# Tryptophan-derived indoles in culture supernatants of Bacteroides uniformis strains from healthy human donors

Strains of the gut bacterium Bacteroides uniformis were isolated from the stool microbiota of healthy volunteers. They were grown overnight to saturation in tryptic soy broth, and the filtered, cell-free supernatants were analysed with a fast targeted LC-MS method for indole compounds. Gut bacteria turn dietary tryptophan into a range of indoles, some of which bind the host aryl hydrocarbon receptor and shape immune responses.

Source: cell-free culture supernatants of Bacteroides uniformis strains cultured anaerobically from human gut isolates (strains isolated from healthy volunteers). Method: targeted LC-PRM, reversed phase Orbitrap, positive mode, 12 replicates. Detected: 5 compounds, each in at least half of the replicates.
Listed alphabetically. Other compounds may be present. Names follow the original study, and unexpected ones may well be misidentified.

Indole-3-acetic acid
Indole-3-acrylic acid
Indole-3-carboxaldehyde
Indole-3-ethanol
Tryptamine

This is a small targeted panel, not an untargeted survey. The five compounds are different products of bacterial tryptophan metabolism: tryptamine comes from decarboxylation, while indole-3-acetic acid, indole-3-acrylic acid, indole-3-carboxaldehyde and indole-3-ethanol come from other branches of indole metabolism. The growth medium itself contains tryptophan and may contribute some background.